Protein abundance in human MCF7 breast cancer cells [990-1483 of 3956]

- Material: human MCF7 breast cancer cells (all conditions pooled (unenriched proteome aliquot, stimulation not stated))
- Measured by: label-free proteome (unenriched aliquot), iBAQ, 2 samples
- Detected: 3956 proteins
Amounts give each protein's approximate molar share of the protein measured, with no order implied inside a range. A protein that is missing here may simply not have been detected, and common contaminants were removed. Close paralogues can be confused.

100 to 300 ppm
gene_name	accession
ABAT	P80404
ACAT2	Q9BWD1
ADRM1	Q16186
AIP	O00170
AK4	P27144
AK6	Q9Y3D8
ALDH3A2	P51648
ANXA3	P12429
APEH	P13798
API5	Q9BZZ5
ARL8B	Q9NVJ2
ASNS	P08243
ATAD3A/ATAD3B	Q9NVI7
ATP6V1E1	P36543
ATP6V1F	Q16864
ATP6V1G1	O75348
BAG3	O95817
BCAS2	O75934
BRI3BP	Q8WY22
BTF3	P20290
CBFB	Q13951
CCS	O14618
CHRAC1	Q9NRG0
CKAP4	Q07065
CKMT1A	P12532
CLNS1A	P54105
CMBL	Q96DG6
CNPY2	Q9Y2B0
COA3	Q9Y2R0
COMMD3	Q9UBI1
COPS6	Q7L5N1
CSDE1	O75534
CSK	P41240
CSNK2A2	P19784
CSRP1	P21291
CTPS1	P17812
DBNL	Q9UJU6
DDX1	Q92499
DDX46	Q7L014
DHFR	P00374
DHX15	O43143
DNAJA2	O60884
DNAJB1	P25685
DNAJB11	Q9UBS4
DPM1	O60762
DRG1	Q9Y295
EIF1/EIF1B	P41567
EIF2AK2	P19525
EIF3C/EIF3CL	Q99613
EIF3D	O15371
EIF3G	O75821
EIF3H	O15372
EIF4E	P06730
EIF5	P55010
EMC7	Q9NPA0
ENO2	P09104
EPHX1	P07099
EPS15L1	Q9UBC2
ERMP1	Q7Z2K6
FAM50A	Q14320
GCN1	Q92616
GET4	Q7L5D6
GFPT1	Q06210
GNA13	Q14344
GNPDA1	P46926
GOSR2	O14653
GPS1	Q13098
GYG1	P46976
H1-5	P16401
HDLBP	Q00341
HM13	Q8TCT9
HMOX2	P30519
HSPBP1	Q9NZL4
HTATIP2	Q9BUP3
IARS2	Q9NSE4
IER3IP1	Q9Y5U9
IPO7	O95373
ISG20	Q96AZ6
IVD	P26440
LAMP1	P11279
LLGL2	Q6P1M3
LMF1	H3BVI4
LONP1	P36776
MAGED2	Q9UNF1
MAPK3	P27361
MBNL1	Q9NR56
MCM4	P33991
MCM6	Q14566
ME1	P48163
MIX23	Q4VC31
MOB1A	Q9H8S9
MPDU1	J3QS48
MRPL15	Q9P015
MRPL41	Q8IXM3
MRPL47	Q9HD33
MSH2	P43246
MYG1	Q9HB07
MYO1C	O00159
MYO6	Q9UM54
NASP	P49321
NCBP2	P52298
NDUFA12	Q9UI09
NDUFA6	P56556
NDUFB1	O75438
NDUFB9	Q9Y6M9
NDUFS1	P28331
NDUFS3	O75489
NDUFS4	O43181
NDUFV2	P19404
NFYA	P23511
NIF3L1	Q9GZT8
NME3	Q13232
NOL3	O60936
NR2C2AP	Q86WQ0
NSF	P46459
NT5C2	P49902
NTMT1	Q9BV86
NUCB2	P80303
NUDCD2	Q8WVJ2
OGDH	Q02218
OXSR1	O95747
P4HA1	P13674
PAIP1	Q9H074
PCYOX1	Q9UHG3
PDCD10	Q9BUL8
PDHA1	P08559
PDLIM1	O00151
PGM2	Q96G03
PICALM	Q13492
PIGT	Q969N2
PIN4	Q9Y237
PIP4K2C	Q8TBX8
POLR1C	O15160
PPIL3	Q9H2H8
PPME1	Q9Y570
PPP4C	P60510
PRKCD	Q05655
PRPF8	Q6P2Q9
PRRC1	Q96M27
PSMC4	P43686
PSMD1	Q99460
PYGL	P06737
RAB31	Q13636
RAB8A	P61006
RAD23A	P54725
RAE1	P78406
RALB	P11234
RANGAP1	P46060
RBBP4	Q09028
RER1	O15258
RFC4	P35249
RNPS1	Q15287
RPA1	P27694
RPE/RPEL1	Q96AT9
RPL36AL/RPL36A	Q969Q0
RPL37A	P61513
RPRD1B	Q9NQG5
RPS27L	Q71UM5
S100A10	P60903
S100A4	P26447
SARNP	P82979
SCAMP3	O14828
SDHB	P21912
SEPTIN11	Q9NVA2
SF1	Q15637
SF3A1	Q15459
SF3B2	Q13435
SF3B6	Q9Y3B4
SLC25A13	Q9UJS0
SLC35A4	L0R6Q1
SMS	P52788
SNRNP200	O75643
SNX1	Q13596
SNX5	Q9Y5X3
SNX9	Q9Y5X1
SPC24	Q8NBT2
SPTAN1	Q13813
SRP72	O76094
SRSF9	Q13242
STON2	Q8WXE9
STT3B	Q8TCJ2
SUGT1	Q9Y2Z0
SYAP1	Q96A49
TACO1	Q9BSH4
TBCB	Q99426
TMED4	Q7Z7H5
TNPO1	Q92973
TOMM22	Q9NS69
TSNAX	Q99598
TST	Q16762
TTC9C	Q8N5M4
TUBB6	Q9BUF5
TWF1	Q12792
UBE2H	P62256
UGGT1	Q9NYU2
UQCRFS1	P47985
VAMP8	Q9BV40
VAPA	Q9P0L0
VASP	P50552
VDAC3	Q9Y277
VPS26A	O75436
WBP2	Q969T9
WDR82	Q6UXN9
YIPF5	Q969M3
YKT6	O15498
ZMPSTE24	O75844
ZNF595	Q8IYB9

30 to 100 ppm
gene	protein_id
ABCF1	Q8NE71
ABHD12	Q8N2K0
ABHD14B	Q96IU4
ACAA1	P09110
ACAA2	P42765
ACBD3	Q9H3P7
ADA	P00813
ADIRF	Q15847
ADISSP	Q9GZN8
ADSS2	P30520
AIF1L	Q9BQI0
ALDH9A1	P49189
ANXA1	P04083
AP2M1	Q96CW1
APOO	Q9BUR5
ARFGAP2	Q8N6H7
ARFIP1	P53367
ARMC10	Q8N2F6
ARPC1A	Q92747
ATG12	O94817
ATP6V1A	P38606
ATP6V1C1	P21283
ATXN7L3B	Q96GX2
BCCIP	Q9P287
BLMH	Q13867
BPNT1	O95861
BSG	P35613
BUD31	P41223
CAB39	Q9Y376
CAD	P27708
CARHSP1	Q9Y2V2
CAT	P04040
CBR3	O75828
CBS	P35520
CCAR2	Q8N163
CCDC6	Q16204
CD276	Q5ZPR3
CD44	P16070
CD47	Q08722
CDK2	P24941
CDK5	Q00535
CELF1	Q92879
CFDP1	Q9UEE9
CHCHD3	Q9NX63
CHD4	Q14839
CHMP3	Q9Y3E7
CIAO2B	Q9Y3D0
CKS1B	P61024
CLINT1	Q14677
CLPP	Q16740
COMMD9	Q9P000
COMT	P21964
COPG1	Q9Y678
COPS3	Q9UNS2
COTL1	Q14019
CPSF7	Q8N684
CRK	P46108
CRKL	P46109
CTBP1	Q13363
CTBP2	P56545
CTNNBL1	Q8WYA6
CTNND1	O60716
CTSB	P07858
CZIB	Q9NWV4
DCPS	Q96C86
DCTN3	O75935
DDAH1	O94760
DDAH2	O95865
DDX19A	Q9NUU7
DDX23	Q9BUQ8
DEK	P35659
DERA	Q9Y315
DHCR7	Q9UBM7
DHRS4/DHRS4L2	Q9BTZ2
DKC1	O60832
DLAT	P10515
DNAJB6	O75190
DNM1L	O00429
DTD1	Q8TEA8
DUSP3	P51452
DYNC1I2	Q13409
EIF1AX/EIF1AY	P47813
EIF2A	Q9BY44
EIF2B1	Q14232
EIF4B	P23588
EIF4G2	P78344
EIF6	P56537
EMC1	Q8N766
EMD	P50402
EPCAM	P16422
EPPK1	P58107
EPS8L2	Q9H6S3
FADD	Q13158
FAF2	Q96CS3
FAH	P16930
FAM98B	Q52LJ0
FLII	Q13045
FSCN1	Q16658
FTH1	P02794
GAA	P10253
GLB1	P16278
GLTP	Q9NZD2
GNS	P15586
GOLT1B	Q9Y3E0
GON7	Q9BXV9
H1-0	P07305
H2AZ2/H2AZ1	Q71UI9
HACD2	Q6Y1H2
HAGH	Q16775
HDHD5	Q9BXW7
HIKESHI	Q53FT3
HNRNPDL	O14979
HNRNPH2	P55795
HNRNPUL1	Q9BUJ2
HPCAL1/HPCA	P37235
IAH1	Q2TAA2
IDE	P14735
IDH3B	O43837
IFITM3	Q01628
IPO5	O00410
ISYNA1	Q9NPH2
ITGB1	P05556
ITPA	Q9BY32
JAGN1	Q8N5M9
JUP	P14923
KDM1A	O60341
KEAP1	Q14145
LETM1	O95202
LIN7C	Q9NUP9
LMAN1	P49257
LMNB2	Q03252
LRPAP1	P30533
LUC7L2	Q9Y383
LYPLAL1	Q5VWZ2
MAGT1	Q9H0U3
MAPK1	P28482
MATR3	P43243
MBOAT7	Q96N66
MCRIP1	C9JLW8
METTL26	Q96S19
MGST1	P10620
MMGT1	Q8N4V1
MOGS	Q13724
MRFAP1	Q9Y605
MRI1	Q9BV20
MRPL11	Q9Y3B7
MRPL46	Q9H2W6
MRPS14	O60783
MRPS22	P82650
MRPS7	Q9Y2R9
MRTO4	Q9UKD2
MSN	P26038
MTA2	O94776
MTDH	Q86UE4
MUC1	P15941
MYADM	Q96S97
MYO1B	O43795
NAA10	P41227
NAA15	Q9BXJ9
NCBP1	Q09161
NDUFA10	O95299
NDUFA9	Q16795
NDUFB3	O43676
NDUFS2	O75306
NDUFS8	O00217
NENF	Q9UMX5
NIPSNAP3A	Q9UFN0
NLN	Q9BYT8
NNT	Q13423
NOMO2/NOMO3/NOMO1	Q5JPE7
NPLOC4	Q8TAT6
NRBP1	Q9UHY1
NSDHL	Q15738
NUCB1	Q02818
NUP62	P37198
OAS3	Q9Y6K5
OGFR	Q9NZT2
OVCA2	Q8WZ82
P4HA2	O15460
PAFAH1B1	P43034
PCYT1A	P49585
PDXDC1	Q6P996
PEPD	P12955
PFKM	P08237
PGM3	O95394
PGP	A6NDG6
PGRMC2	O15173
PIN1	Q13526
PMPCA	Q10713
PMPCB	O75439
POLE3	Q9NRF9
PPCS	Q9HAB8
PPIE	Q9UNP9
PPIH	O43447
PPP1CB	P62140
PPP2R2A	P63151
PPP2R5D	Q14738
PPP5C	P53041
PPP6C	O00743
PREP	P48147
PRKAR1A	P10644
PRMT6	Q96LA8
PRPF40A	O75400
PSMG2	Q969U7
PTRHD1	Q6GMV3
PYCR3	Q53H96
RAB13	P51153
RAB3D	O95716
RBM14	Q96PK6
RBMX	P38159
RHEB	Q15382
RMND1	Q9NWS8
RO60	P10155
RPA2	P15927
RPL29	P47914
RPS27	P42677
S100A11	P31949
SEC23A	Q15436
SEC23B	Q15437
SEC24C	P53992
SEC31A	O94979
SEC61B	P60468
SEC61G	P60059
SEC63	Q9UGP8
SELENOI	Q9C0D9
SF3A3	Q12874
SF3B1	O75533
SF3B4	Q15427
SGPL1	O95470
SHTN1	A0MZ66
SIGMAR1	Q99720
SLC25A4	P12235
SLC35B2	Q8TB61
SLC39A6	Q13433
SMAP	O00193
SMAP1	Q8IYB5
SMN1	Q16637
SNRPB2	P08579
SNX6	Q9UNH7
SQOR	Q9Y6N5
SRP68	Q9UHB9
SRPRB	Q9Y5M8
SRSF5	Q13243
STAM	Q92783
STAU1	O95793
STXBP2	Q15833
SUCLA2	Q9P2R7
SUCLG1	P53597
SUPT16H	Q9Y5B9
SYNGR2	O43760
TACSTD2	P09758
TATDN1	Q6P1N9
TCEAL4/TCEAL2	Q96EI5
THUMPD1	Q9NXG2
TIAL1	Q01085
TIMM44	O43615
TLN1	Q9Y490
TM9SF3	Q9HD45
TMCO1	Q9UM00
TMEM263	Q8WUH6
TMEM43	Q9BTV4
TOMM70	O94826
TOR1A	O14656
TP53RK	Q96S44
TPBG	Q13641
TRAPPC3	O43617
TSTD1	Q8NFU3
UBA5	Q9GZZ9
UBAP2L	Q14157
UBE2E1/UBE2E2/UBE2E3	P51965
UBL4A	P11441
UBXN1	Q04323
UCHL3	P15374
UCHL5	Q9Y5K5
UFL1	O94874
UNC45A	Q9H3U1
USP10	Q14694
USP7	Q93009
VAMP7	P51809
VCL	P18206
VKORC1L1	Q8N0U8
VPS28	Q9UK41
VPS45	Q9NRW7
VPS4B	O75351
XPNPEP1	Q9NQW7
XRN2	Q9H0D6
YIPF3	Q9GZM5